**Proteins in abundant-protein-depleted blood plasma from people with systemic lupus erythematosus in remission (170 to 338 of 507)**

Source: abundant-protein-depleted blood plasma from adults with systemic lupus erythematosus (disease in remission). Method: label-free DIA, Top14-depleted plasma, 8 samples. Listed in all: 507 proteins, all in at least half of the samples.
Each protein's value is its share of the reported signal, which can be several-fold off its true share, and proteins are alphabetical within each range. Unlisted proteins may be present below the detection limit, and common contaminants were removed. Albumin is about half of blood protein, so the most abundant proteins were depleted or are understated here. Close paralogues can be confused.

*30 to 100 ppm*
- ADAMTS13
- ADAMTSL4
- ANPEP
- AOC3
- ARPC4
- ARPC5
- BLMH
- CALR
- CAP1
- CAPN1
- CAVIN2
- CD163
- CD36
- CD93
- CNTN1
- COL18A1
- COL6A3
- CORO1A
- CSF1R
- DPP4
- ENPP2
- F7
- FGL1
- FUCA2
- GPI
- GSTO1
- HLA-B
- HSPA8
- HYOU1
- IGFBP4
- IGHV5-51
- ILK
- INHBC
- ITGB3
- LILRA3
- MTPN
- MYL12B/MYL12A
- MYL6
- MYL9
- NCAM1
- NEO1
- NME1
- NRP1
- PARVB
- PCOLCE
- PCSK9
- PDIA3
- PDLIM1
- PPIB
- PRDX6
- RAC1
- RSU1
- SERPINA11
- SOD2
- SPARCL1
- STOM
- TIMP1
- TPI1
- TPM3
- TUBA1B
- TUBB
- TXN
- YWHAH

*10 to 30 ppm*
- ACE
- ACTR2
- ACTR3
- ADA2
- AMY2A
- ANXA2
- ARF3/ARF1
- ARG1
- ARPC1B
- ARPC2
- ARPC3
- ASGR2
- B4GALT1
- BST1
- CAPNS1
- CAPZA2
- CAPZB
- CD109
- CD9
- CDH1
- CDH13
- CDH6
- CORO1C
- CPQ
- CR2
- CRISP3
- CTSZ
- DEFA1/DEFA3
- DSG2
- EHD3
- FAH
- FBLN5
- FCGR2A/FCGR2C
- FCGR3B
- FUCA1
- GANAB
- GDI1
- GLIPR2
- GNPTG
- GP9
- GSR
- GSS
- H6PD
- HSP90AA1
- HSP90AB1
- HSPB1
- HSPG2
- ICAM1
- ICOSLG
- IDH1
- IGFBP5
- IGHV1-69
- IGKV1-39
- IGLV1-40
- IGLV1-44
- IL6ST
- ITGB1
- KIT
- LASP1
- LGALS3
- LIMS1
- MAN2A1
- MDH1
- MENT
- MET
- MGP
- MMP2
- MRC1
- NAGLU
- NAP1L1
- OGN
- P4HB
- PARK7
- PEBP4
- PGAM1
- PGD
- PKP1
- POSTN
- PRG2
- PSMA1
- PSMB1
- PTPN6
- PTPRF
- PTPRG
- RAB10
- RAB27B
- RARRES2
- RNASE4
- RNH1
- ROBO4
- S100A4
- S100A6
- SERPINB1
- SLC2A3/SLC2A14
- SLC3A2
- SLC4A1
- SNED1
- SRC
- TALDO1
- TNC
- TUBB4B
- TYMP
- VASP
- VNN1
- YWHAE
- YWHAG